== Pseudomonas aeruginosa PA3564 – Uncharacterized protein ==

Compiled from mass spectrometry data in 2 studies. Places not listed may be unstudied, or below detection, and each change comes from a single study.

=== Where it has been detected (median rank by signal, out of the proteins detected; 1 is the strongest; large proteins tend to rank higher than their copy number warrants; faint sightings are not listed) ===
cultured cells (Pseudomonas aeruginosa with Pseudomonas phage WCHPA-P1)	#2400 of 3400 (1 study)

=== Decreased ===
Pseudomonas aeruginosa cultured in LB medium to early stationary phase; oxaborole-resistant mutant 5 vs wild type: 1.7× (n=4)
Pseudomonas aeruginosa cultured in LB medium to early stationary phase; oxaborole-resistant mutant 7 vs wild type: 1.7× (n=4)